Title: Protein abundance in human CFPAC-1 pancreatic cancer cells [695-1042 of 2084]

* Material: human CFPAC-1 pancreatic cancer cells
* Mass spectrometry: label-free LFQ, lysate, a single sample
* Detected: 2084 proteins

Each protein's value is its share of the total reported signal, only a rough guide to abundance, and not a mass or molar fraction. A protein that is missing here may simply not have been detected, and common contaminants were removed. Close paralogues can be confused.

695. MAT2A/MAT1A S-adenosylmethionine synthase isoform type-2; 0.018%
696. MANF Mesencephalic astrocyte-derived neurotrophic factor; 0.018%
697. INPP4B Inositol polyphosphate 4-phosphatase type II; 0.017%
698. NSF Vesicle-fusing ATPase; 0.017%
699. LRRFIP1 Leucine-rich repeat flightless-interacting protein 1; 0.017%
700. BID BH3-interacting domain death agonist; 0.017%
701. CDC37 Hsp90 co-chaperone Cdc37; 0.017%
702. LIMA1 LIM domain and actin-binding protein 1; 0.017%
703. FHL2 Four and a half LIM domains protein 2; 0.017%
704. ALDH9A1 4-trimethylaminobutyraldehyde dehydrogenase; 0.017%
705. GALE UDP-glucose 4-epimerase; 0.017%
706. PICALM/SNAP91 Phosphatidylinositol-binding clathrin assembly protein; 0.017%
707. P4HA1 Prolyl 4-hydroxylase subunit alpha-1; 0.017%
708. HADH Hydroxyacyl-coenzyme A dehydrogenase, mitochondrial; 0.017%
709. PSMB3 Proteasome subunit beta type-3; 0.017%
710. SNRPF Small nuclear ribonucleoprotein F; 0.017%
711. RPS24 Small ribosomal subunit protein eS24; 0.017%
712. MAP1B Microtubule-associated protein 1B; 0.017%
713. MACROH2A1 Core histone macro-H2A.1; 0.017%
714. ESD S-formylglutathione hydrolase; 0.017%
715. DCTN2 Dynactin subunit 2; 0.017%
716. IGF2BP2 Insulin-like growth factor 2 mRNA-binding protein 2; 0.017%
717. DDAH2 Putative hydrolase DDAH2; 0.017%
718. PSMD14 26S proteasome non-ATPase regulatory subunit 14; 0.017%
719. CDH1 Cadherin-1; 0.017%
720. SFXN1 Sideroflexin-1; 0.016%
721. NANS N-acetylneuraminate-9-phosphate synthase; 0.016%
722. EIF3D Eukaryotic translation initiation factor 3 subunit D; 0.016%
723. SF3A1 Splicing factor 3A subunit 1; 0.016%
724. ANP32B Acidic leucine-rich nuclear phosphoprotein 32 family member B; 0.016%
725. OCIAD2 OCIA domain-containing protein 2; 0.016%
726. MACF1 Microtubule-actin cross-linking factor 1, isoforms 1/2/3/4/5; 0.016%
727. PPL/ABT1/CEP78 Periplakin; 0.016%
728. GNAI2/GNAO1/GNAT1/… Guanine nucleotide-binding protein G(i) subunit alpha-2; 0.016%
729. CDK1/CDK13/CDK12/… Cyclin-dependent kinase 1; 0.016%
730. ARPC1B Actin-related protein 2/3 complex subunit 1B; 0.016%
731. USO1/DENND4C General vesicular transport factor p115; 0.016%
732. VBP1 Prefoldin subunit 3; 0.016%
733. CNDP2 Cytosolic non-specific dipeptidase; 0.016%
734. H2AZ2/H2AZ1 Histone H2A.V; 0.016%
735. C1QBP Complement component 1 Q subcomponent-binding protein, mitochondrial; 0.016%
736. GALNT2 Polypeptide N-acetylgalactosaminyltransferase 2; 0.016%
737. TACSTD2 Tumor-associated calcium signal transducer 2; 0.016%
738. NUDT5 ADP-sugar pyrophosphatase; 0.016%
739. ACADVL Very long-chain specific acyl-CoA dehydrogenase, mitochondrial; 0.016%
740. MUC1 Mucin-1; 0.016%
741. RPL37A/RPL37AP8 Large ribosomal subunit protein eL43; 0.016%
742. PADI1 Protein-arginine deiminase type-1; 0.016%
743. SARNP SAP domain-containing ribonucleoprotein; 0.016%
744. ACAT1 Acetyl-CoA acetyltransferase, mitochondrial; 0.016%
745. SBDS Ribosome maturation protein SBDS; 0.016%
746. KHDRBS1/KHDRBS2/KHDRBS3 KH domain-containing, RNA-binding, signal transduction-associated protein 1; 0.016%
747. RAB10 Ras-related protein Rab-10; 0.016%
748. PAFAH1B2 Platelet-activating factor acetylhydrolase IB subunit alpha2; 0.016%
749. EPHA2/EPHA6/EPHB1/… Ephrin type-A receptor 2; 0.016%
750. CTSB Cathepsin B; 0.016%
751. ADAM9 Disintegrin and metalloproteinase domain-containing protein 9; 0.016%
752. RPL14 Large ribosomal subunit protein eL14; 0.016%
753. LCP1 Plastin-2; 0.016%
754. THRAP3 Thyroid hormone receptor-associated protein 3; 0.016%
755. SLC2A1 Solute carrier family 2, facilitated glucose transporter member 1; 0.016%
756. APMAP Adipocyte plasma membrane-associated protein; 0.016%
757. SEC23A Protein transport protein Sec23A; 0.016%
758. RPL35 Large ribosomal subunit protein uL29; 0.016%
759. SQSTM1 Sequestosome-1; 0.015%
760. ITGAV Integrin alpha-V; 0.015%
761. UQCRC1 Cytochrome b-c1 complex subunit 1, mitochondrial; 0.015%
762. IDI1/IDI2 Isopentenyl-diphosphate Delta-isomerase 1; 0.015%
763. ACO2 Aconitate hydratase, mitochondrial; 0.015%
764. CCDC6 Coiled-coil domain-containing protein 6; 0.015%
765. EIF4E/EIF4E1B Eukaryotic translation initiation factor 4E; 0.015%
766. PAFAH1B3 Platelet-activating factor acetylhydrolase IB subunit alpha1; 0.015%
767. ATAD3A/ATAD3C ATPase family AAA domain-containing protein 3A; 0.015%
768. KLC1 Kinesin light chain 1; 0.015%
769. ATP5PB ATP synthase peripheral stalk subunit b, mitochondrial; 0.015%
770. SORD Sorbitol dehydrogenase; 0.015%
771. BTF3 Transcription factor BTF3; 0.015%
772. CNP 2',3'-cyclic-nucleotide 3'-phosphodiesterase; 0.015%
773. NMT1 Glycylpeptide N-tetradecanoyltransferase 1; 0.015%
774. MCM3 DNA replication licensing factor MCM3; 0.015%
775. ADSS2 Adenylosuccinate synthetase isozyme 2; 0.015%
776. ELOC Elongin-C; 0.015%
777. NIBAN2 Protein Niban 2; 0.015%
778. DBN1 Drebrin; 0.015%
779. PRPS1 Ribose-phosphate pyrophosphokinase 1; 0.015%
780. PDHB Pyruvate dehydrogenase E1 component subunit beta, mitochondrial; 0.015%
781. ATP5F1C ATP synthase F(1) complex subunit gamma, mitochondrial; 0.015%
782. DDT/DDTL D-dopachrome decarboxylase; 0.015%
783. SNRPE Small nuclear ribonucleoprotein E; 0.015%
784. NUDC Nuclear migration protein nudC; 0.015%
785. CNPY2 Protein canopy homolog 2; 0.015%
786. SH3KBP1 SH3 domain-containing kinase-binding protein 1; 0.015%
787. PXN Paxillin; 0.015%
788. MCM6 DNA replication licensing factor MCM6; 0.015%
789. ARF6 ADP-ribosylation factor 6; 0.015%
790. PSMD6 26S proteasome non-ATPase regulatory subunit 6; 0.015%
791. F11R Junctional adhesion molecule A; 0.015%
792. SNRPA1 U2 small nuclear ribonucleoprotein A'; 0.014%
793. EPCAM Epithelial cell adhesion molecule; 0.014%
794. SKP1 S-phase kinase-associated protein 1; 0.014%
795. DYNC1I2 Cytoplasmic dynein 1 intermediate chain 2; 0.014%
796. SLK STE20-like serine/threonine-protein kinase; 0.014%
797. UBA6 Ubiquitin-like modifier-activating enzyme 6; 0.014%
798. MAP2K1 Dual specificity mitogen-activated protein kinase kinase 1; 0.014%
799. TPM2 Tropomyosin beta chain; 0.014%
800. RTRAF RNA transcription, translation and transport factor protein; 0.014%
801. UBR4 E3 ubiquitin-protein ligase UBR4; 0.014%
802. ACSL3 Fatty acid CoA ligase Acsl3; 0.014%
803. ACOT7/ACOT7L Cytosolic acyl coenzyme A thioester hydrolase; 0.014%
804. COPZ1 Coatomer subunit zeta-1; 0.014%
805. APEH Acylamino-acid-releasing enzyme; 0.014%
806. ACSL5 Long-chain-fatty-acid--CoA ligase 5; 0.014%
807. ELOB Elongin-B; 0.014%
808. ATP1B1 Sodium/potassium-transporting ATPase subunit beta-1; 0.014%
809. ARPC5 Actin-related protein 2/3 complex subunit 5; 0.014%
810. TNKS1BP1 182 kDa tankyrase-1-binding protein; 0.014%
811. ALDH2 Aldehyde dehydrogenase, mitochondrial; 0.014%
812. METAP1 Methionine aminopeptidase 1; 0.014%
813. GSN/DNAI7 Gelsolin; 0.014%
814. ARPC2 Actin-related protein 2/3 complex subunit 2; 0.014%
815. ARPC3 Actin-related protein 2/3 complex subunit 3; 0.014%
816. NT5C2 Cytosolic purine 5'-nucleotidase; 0.014%
817. FLII Protein flightless-1 homolog; 0.014%
818. SNAP23 Synaptosomal-associated protein 23; 0.014%
819. PPA2 Inorganic pyrophosphatase 2, mitochondrial; 0.014%
820. GCLC Glutamate--cysteine ligase catalytic subunit; 0.014%
821. COX4I1 Cytochrome c oxidase subunit 4 isoform 1, mitochondrial; 0.014%
822. EIF3H Eukaryotic translation initiation factor 3 subunit H; 0.014%
823. LGALS3BP Galectin-3-binding protein; 0.014%
824. EWSR1 RNA-binding protein EWS; 0.014%
825. TTN Titin; 0.014%
826. STT3A Dolichyl-diphosphooligosaccharide--protein glycosyltransferase subunit STT3A; 0.014%
827. SEC31A Protein transport protein Sec31A; 0.013%
828. NIT2 Omega-amidase NIT2; 0.013%
829. ITPRID2 Protein ITPRID2; 0.013%
830. ACAT2 Acetyl-CoA acetyltransferase, cytosolic; 0.013%
831. NARS1 Asparagine--tRNA ligase, cytoplasmic; 0.013%
832. SEC13 Protein SEC13 homolog; 0.013%
833. FXR1 RNA-binding protein FXR1; 0.013%
834. RHOC Rho-related GTP-binding protein RhoC; 0.013%
835. NOLC1 Nucleolar and coiled-body phosphoprotein 1; 0.013%
836. EIF3J Eukaryotic translation initiation factor 3 subunit J; 0.013%
837. GNAS Guanine nucleotide-binding protein G(s) subunit alpha isoforms short; 0.013%
838. NUDT21 Cleavage and polyadenylation specificity factor subunit 5; 0.013%
839. RPS29 Small ribosomal subunit protein uS14; 0.013%
840. RBM39/RBM23 RNA-binding protein 39; 0.013%
841. SF3A3 Splicing factor 3A subunit 3; 0.013%
842. CTBP1 C-terminal-binding protein 1; 0.013%
843. MARCKSL1 MARCKS-related protein; 0.013%
844. PRMT5 Protein arginine N-methyltransferase 5; 0.013%
845. RCN2 Reticulocalbin-2; 0.013%
846. TOMM70 Mitochondrial import receptor subunit TOM70; 0.013%
847. SRP72 Signal recognition particle subunit SRP72; 0.013%
848. TMED9 Transmembrane emp24 domain-containing protein 9; 0.013%
849. ACO1/PDE2A Cytoplasmic aconitate hydratase; 0.013%
850. NNT NAD(P) transhydrogenase, mitochondrial; 0.013%
851. A1BG Alpha-1B-glycoprotein; 0.013%
852. BUB3 Mitotic checkpoint protein BUB3; 0.013%
853. COX5B Cytochrome c oxidase subunit 5B, mitochondrial; 0.013%
854. ANP32E Acidic leucine-rich nuclear phosphoprotein 32 family member E; 0.013%
855. CALB2 Calretinin; 0.013%
856. SNU13 NHP2-like protein 1; 0.013%
857. SPCS2 Signal peptidase complex subunit 2; 0.013%
858. DDX46 Probable ATP-dependent RNA helicase DDX46; 0.013%
859. AP2A1 AP-2 complex subunit alpha-1; 0.013%
860. ALYREF THO complex subunit 4; 0.013%
861. RBM8A RNA-binding protein 8A; 0.013%
862. ALDOC Fructose-bisphosphate aldolase C; 0.013%
863. SDHB Succinate dehydrogenase [ubiquinone] iron-sulfur subunit, mitochondrial; 0.012%
864. EIF4B Eukaryotic translation initiation factor 4B; 0.012%
865. PPM1G Protein phosphatase 1G; 0.012%
866. SERPINB9 Serpin B9; 0.012%
867. HMGB2 High mobility group protein B2; 0.012%
868. RPS15 Small ribosomal subunit protein uS19; 0.012%
869. SCRN1 Secernin-1; 0.012%
870. IARS2 Isoleucine--tRNA ligase, mitochondrial; 0.012%
871. ARF5 ADP-ribosylation factor 5; 0.012%
872. ZYX Zyxin; 0.012%
873. SF1 Splicing factor 1; 0.012%
874. PDCD6 Programmed cell death protein 6; 0.012%
875. NAP1L4 Nucleosome assembly protein 1-like 4; 0.012%
876. STOML2 Stomatin-like protein 2, mitochondrial; 0.012%
877. MAP4 Microtubule-associated protein 4; 0.012%
878. NEDD8 Ubiquitin-like protein NEDD8; 0.012%
879. TPR Nucleoprotein TPR; 0.012%
880. CYB5B Cytochrome b5 type B; 0.012%
881. OXCT1/OXCT2 Succinyl-CoA:3-ketoacid coenzyme A transferase 1, mitochondrial; 0.012%
882. ITPA Inosine triphosphate pyrophosphatase; 0.012%
883. LYPLA1 Acyl-protein thioesterase 1; 0.012%
884. UBE2I SUMO-conjugating enzyme UBC9; 0.012%
885. REXO2 Oligoribonuclease, mitochondrial; 0.012%
886. AIFM1 Apoptosis-inducing factor 1, mitochondrial; 0.012%
887. OAT Ornithine aminotransferase, mitochondrial; 0.012%
888. CUTA Protein CutA; 0.012%
889. PSMB8 Proteasome subunit beta type-8; 0.012%
890. PFDN2 Prefoldin subunit 2; 0.012%
891. EML4 Echinoderm microtubule-associated protein-like 4; 0.012%
892. BCAP31 B-cell receptor-associated protein 31; 0.012%
893. TMED10 Transmembrane emp24 domain-containing protein 10; 0.012%
894. IL18 Interleukin-18; 0.012%
895. STK24 Serine/threonine-protein kinase 24; 0.011%
896. MT-CO2 Cytochrome c oxidase subunit 2; 0.011%
897. LRBA Lipopolysaccharide-responsive and beige-like anchor protein; 0.011%
898. ALDH18A1 Delta-1-pyrroline-5-carboxylate synthase; 0.011%
899. XRN2 5'-3' exoribonuclease 2; 0.011%
900. NAA15/NAA16 N-alpha-acetyltransferase 15, NatA auxiliary subunit; 0.011%
901. SUCLG2 Succinate--CoA ligase [GDP-forming] subunit beta, mitochondrial; 0.011%
902. KPNA2 Importin subunit alpha-1; 0.011%
903. RBP1 Retinol-binding protein 1; 0.011%
904. MARCKS Myristoylated alanine-rich C-kinase substrate; 0.011%
905. PABPN1/BCL2L2/PABPN1L Polyadenylate-binding protein 2; 0.011%
906. PSMD7 26S proteasome non-ATPase regulatory subunit 7; 0.011%
907. ATP5F1D ATP synthase F(1) complex subunit delta, mitochondrial; 0.011%
908. SAFB Scaffold attachment factor B1; 0.011%
909. SPATS2L SPATS2-like protein; 0.011%
910. HLA-B/HLA-G HLA class I histocompatibility antigen, B alpha chain; 0.011%
911. NUDCD1 NudC domain-containing protein 1; 0.011%
912. TUBA1A/TUBA3D/TUBA3C/… Tubulin alpha-1A chain; 0.011%
913. SUMO1/SUMO1P1 Small ubiquitin-related modifier 1; 0.011%
914. MCM7 DNA replication licensing factor MCM7; 0.011%
915. KPNA4 Importin subunit alpha-3; 0.011%
916. UBA2 SUMO-activating enzyme subunit 2; 0.011%
917. CYRIB/CYRIA CYFIP-related Rac1 interactor B; 0.011%
918. EPS8L2 Epidermal growth factor receptor kinase substrate 8-like protein 2; 0.011%
919. SEC22B Vesicle-trafficking protein SEC22b; 0.011%
920. DDX21 Nucleolar RNA helicase 2; 0.011%
921. EIF3G Eukaryotic translation initiation factor 3 subunit G; 0.011%
922. SAE1 SUMO-activating enzyme subunit 1; 0.011%
923. NUCKS1 Nuclear ubiquitous casein and cyclin-dependent kinase substrate 1; 0.011%
924. SNRPG/SNRPGP15 Small nuclear ribonucleoprotein G; 0.011%
925. TMX1 Thioredoxin-related transmembrane protein 1; 0.011%
926. MCM2 DNA replication licensing factor MCM2; 0.011%
927. CLTB Clathrin light chain B; 0.011%
928. NES Nestin; 0.011%
929. ACAA2 3-ketoacyl-CoA thiolase, mitochondrial; 0.011%
930. ARHGAP18 Rho GTPase-activating protein 18; 0.011%
931. STAT1 Signal transducer and activator of transcription 1-alpha/beta; 0.011%
932. SSR1 Translocon-associated protein subunit alpha; 0.011%
933. BZW2 eIF5-mimic protein 1; 0.011%
934. MAGOHB Protein mago nashi homolog 2; 0.011%
935. ADSL Adenylosuccinate lyase; 0.01%
936. APP Amyloid-beta precursor protein; 0.01%
937. CAV1/CAV3 Caveolin-1; 0.01%
938. CCAR2 Cell cycle and apoptosis regulator protein 2; 0.01%
939. QDPR Dihydropteridine reductase; 0.01%
940. NHERF1 Na(+)/H(+) exchange regulatory cofactor NHE-RF1; 0.01%
941. DLAT Dihydrolipoyllysine-residue acetyltransferase component of pyruvate dehydrogenase complex, mitochondrial; 0.01%
942. SPAG9 C-Jun-amino-terminal kinase-interacting protein 4; 0.01%
943. CDV3 Protein CDV3 homolog; 0.01%
944. PAFAH1B1 Platelet-activating factor acetylhydrolase IB subunit beta; 0.01%
945. SRRT Serrate RNA effector molecule homolog; 0.01%
946. VAMP3 Vesicle-associated membrane protein 3; 0.01%
947. CPSF6 Cleavage and polyadenylation specificity factor subunit 6; 0.01%
948. FBL rRNA 2'-O-methyltransferase fibrillarin; 0.01%
949. UBAP2L Ubiquitin-associated protein 2-like; 0.01%
950. SARS1 Serine--tRNA ligase, cytoplasmic; 0.01%
951. HNRNPH2 Heterogeneous nuclear ribonucleoprotein H2; 0.01%
952. TM9SF3 Transmembrane 9 superfamily member 3; 0.01%
953. TXNDC17 Thioredoxin domain-containing protein 17; 0.01%
954. PFDN1 Prefoldin subunit 1; 0.01%
955. UQCRC2 Cytochrome b-c1 complex subunit 2, mitochondrial; 0.01%
956. SRP68 Signal recognition particle subunit SRP68; 0.01%
957. ACIN1 Apoptotic chromatin condensation inducer in the nucleus; 0.01%
958. PSAT1 Phosphoserine aminotransferase; 0.01%
959. TFG Protein TFG; 0.01%
960. CSRP1 Cysteine and glycine-rich protein 1; 0.01%
961. COPS4 COP9 signalosome complex subunit 4; 0.01%
962. RSL1D1 Ribosomal L1 domain-containing protein 1; 0.01%
963. JPT1 Jupiter microtubule associated homolog 1; 0.01%
964. GRPEL1 GrpE protein homolog 1, mitochondrial; 0.01%
965. TOP1/TOP1MT DNA topoisomerase 1; 0.01%
966. EIF1 Eukaryotic translation initiation factor 1; 0.01%
967. HMGB3 High mobility group protein B3; 0.0099%
968. EIF5B Eukaryotic translation initiation factor 5B; 0.0099%
969. LRRC47 Leucine-rich repeat-containing protein 47; 0.0099%
970. COX6B1 Cytochrome c oxidase subunit 6B1; 0.0099%
971. ACBD3 Golgi resident protein GCP60; 0.0098%
972. DDAH1 N(G),N(G)-dimethylarginine dimethylaminohydrolase 1; 0.0098%
973. IPO9 Importin-9; 0.0098%
974. RAB14 Ras-related protein Rab-14; 0.0098%
975. AIMP1 Aminoacyl tRNA synthase complex-interacting multifunctional protein 1; 0.0097%
976. SEC23IP SEC23-interacting protein; 0.0097%
977. MESD LRP chaperone MESD; 0.0097%
978. GLOD4 Glyoxalase domain-containing protein 4; 0.0097%
979. APOL2 Apolipoprotein L2; 0.0097%
980. TXNDC12 Thioredoxin domain-containing protein 12; 0.0097%
981. GFUS GDP-L-fucose synthase; 0.0097%
982. COLGALT1 Procollagen galactosyltransferase 1; 0.0097%
983. EVPL/EVPLL Envoplakin; 0.0097%
984. UBE2M NEDD8-conjugating enzyme Ubc12; 0.0095%
985. IDH3A Isocitrate dehydrogenase [NAD] subunit alpha, mitochondrial; 0.0095%
986. USP14 Ubiquitin carboxyl-terminal hydrolase 14; 0.0095%
987. DNAJA2 DnaJ homolog subfamily A member 2; 0.0095%
988. TSN Translin; 0.0094%
989. PSMD5 26S proteasome non-ATPase regulatory subunit 5; 0.0094%
990. PDCD5 Programmed cell death protein 5; 0.0094%
991. NOP58 Nucleolar protein 58; 0.0094%
992. JPT2 Jupiter microtubule associated homolog 2; 0.0094%
993. DCTN1 Dynactin subunit 1; 0.0094%
994. DDX18 ATP-dependent RNA helicase DDX18; 0.0093%
995. GRB2 Growth factor receptor-bound protein 2; 0.0093%
996. PSMD8 26S proteasome non-ATPase regulatory subunit 8; 0.0093%
997. PIP4K2A Phosphatidylinositol 5-phosphate 4-kinase type-2 alpha; 0.0093%
998. UPF1 Regulator of nonsense transcripts 1; 0.0092%
999. PCMT1 Protein-L-isoaspartate(D-aspartate) O-methyltransferase; 0.0092%
1000. EIF3K Eukaryotic translation initiation factor 3 subunit K; 0.0092%
1001. MRPL12 Large ribosomal subunit protein bL12m; 0.0091%
1002. CFL2 Cofilin-2; 0.0091%
1003. ARHGDIB Rho GDP-dissociation inhibitor 2; 0.0091%
1004. TSPAN14 Tetraspanin-14; 0.0091%
1005. EIF2A Eukaryotic translation initiation factor 2A; 0.0091%
1006. PDHA1/PDHA2 Pyruvate dehydrogenase E1 component subunit alpha, somatic form, mitochondrial; 0.0091%
1007. PFDN6 Prefoldin subunit 6; 0.0091%
1008. PPP1CB Serine/threonine-protein phosphatase PP1-beta catalytic subunit; 0.009%
1009. RAB1B/RAB1C Ras-related protein Rab-1B; 0.009%
1010. SPINT1 Kunitz-type protease inhibitor 1; 0.009%
1011. PSMD12 26S proteasome non-ATPase regulatory subunit 12; 0.009%
1012. IDE Insulin-degrading enzyme; 0.0089%
1013. ATP6V1A V-type proton ATPase catalytic subunit A; 0.0089%
1014. NT5E 5'-nucleotidase; 0.0089%
1015. SNX1 Sorting nexin-1; 0.0089%
1016. RMDN3 Regulator of microtubule dynamics protein 3; 0.0089%
1017. CKAP4 Cytoskeleton-associated protein 4; 0.0089%
1018. ADH1C/ADH1B/ADH6/… Alcohol dehydrogenase 1C; 0.0088%
1019. NUP93 Nuclear pore complex protein Nup93; 0.0088%
1020. DBNL Drebrin-like protein; 0.0088%
1021. GDI1 Rab GDP dissociation inhibitor alpha; 0.0087%
1022. FAM98B Protein FAM98B; 0.0087%
1023. OGDH/OGDHL 2-oxoglutarate dehydrogenase complex component E1; 0.0087%
1024. SMC3 Structural maintenance of chromosomes protein 3; 0.0087%
1025. VPS29 Vacuolar protein sorting-associated protein 29; 0.0087%
1026. TWF1 Twinfilin-1; 0.0086%
1027. UCHL5 Ubiquitin carboxyl-terminal hydrolase isozyme L5; 0.0086%
1028. DDX6 Probable ATP-dependent RNA helicase DDX6; 0.0086%
1029. PEPD Xaa-Pro dipeptidase; 0.0085%
1030. EEF1E1 Eukaryotic translation elongation factor 1 epsilon-1; 0.0085%
1031. S100A14 Protein S100-A14; 0.0085%
1032. HLA-C HLA class I histocompatibility antigen, C alpha chain; 0.0085%
1033. SNX2 Sorting nexin-2; 0.0085%
1034. TUBB6 Tubulin beta-6 chain; 0.0085%
1035. AP1B1 AP-1 complex subunit beta-1; 0.0084%
1036. MYO1B/MYO1A Unconventional myosin-Ib; 0.0084%
1037. CTSC Dipeptidyl peptidase 1; 0.0083%
1038. TUBB3 Tubulin beta-3 chain; 0.0083%
1039. TBCB Tubulin-folding cofactor B; 0.0083%
1040. PLP2 Proteolipid protein 2; 0.0083%
1041. SRSF9 Serine/arginine-rich splicing factor 9; 0.0083%
1042. SNRPC U1 small nuclear ribonucleoprotein C; 0.0083%